# Xenopus tropicalis myl6 (Myosin alkali light chain 6, smooth muscle form)

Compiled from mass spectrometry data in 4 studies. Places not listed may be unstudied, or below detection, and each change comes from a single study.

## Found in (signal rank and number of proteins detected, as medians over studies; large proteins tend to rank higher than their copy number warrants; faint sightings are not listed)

* embryo; no. 440 of 1900 (1 study)
* back skin; no. 1300 of 2100 (1 study)

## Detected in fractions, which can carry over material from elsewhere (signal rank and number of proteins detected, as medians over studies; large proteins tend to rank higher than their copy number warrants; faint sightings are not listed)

* skin, stratum corneum; no. 150 of 1200 (1 study)

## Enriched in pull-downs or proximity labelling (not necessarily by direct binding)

* anti-HA immunoprecipitates from stage 8 Xenopus tropicalis embryos; HA-E2f1 pull-down vs control pull-down: 3.7× (n=2)